**Rattus norvegicus Map3k3, Mitogen activated protein kinase kinase kinase 3 [B5DF98]**

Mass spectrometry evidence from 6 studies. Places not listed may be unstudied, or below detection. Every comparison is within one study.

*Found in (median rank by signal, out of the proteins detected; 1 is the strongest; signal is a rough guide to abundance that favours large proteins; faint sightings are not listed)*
* INS-1E cells [no. 1400 of 10000 (1 study)]
* NR8383 cells [no. 1500 of 6000 (1 study)]
* submandibular gland [no. 1900 of 4700 (1 study)]
* cardiomyocytes [no. 3100 of 5500 (1 study)]

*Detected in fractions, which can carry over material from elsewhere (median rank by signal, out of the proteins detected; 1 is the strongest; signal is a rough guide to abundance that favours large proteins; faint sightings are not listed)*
* INS-1E cells, cytoplasm [no. 640 of 6800 (1 study)]

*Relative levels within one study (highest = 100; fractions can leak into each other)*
* fractions of INS-1E cells: cytoplasm 100, whole 31, nucleus 3, membranes 2

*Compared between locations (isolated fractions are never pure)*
* cytoplasm vs total lysate, in Rattus norvegicus INS-1E cells: 2.5x higher (n=3)
* membrane fraction vs total lysate, in Rattus norvegicus INS-1E cells: 14x lower (n=3)
* nucleus vs total lysate, in Rattus norvegicus INS-1E cells: 12x lower (n=3)

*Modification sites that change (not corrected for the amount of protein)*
* S147 phosphorylation (B5DF98): aripiprazole vs untreated, in differentiated rat L6 myotubes: quantified only in aripiprazole (n=4)
* S166 phosphorylation (B5DF98): hyperosmotic stress vs untreated, in differentiated rat L6 myotubes: 2x higher (n=3)
* S340 phosphorylation (B5DF98): hyperosmotic stress vs untreated, in differentiated rat L6 myotubes: 3x lower (n=3)
* S355 phosphorylation (B5DF98): cyclosporine A (3 days) vs saline vehicle, in kidney of Wistar rats: 1.7x higher (n=4)
* S355 phosphorylation (B5DF98): cyclosporine A (3 weeks) vs saline vehicle, in kidney of Wistar rats: 1.5x higher (n=4)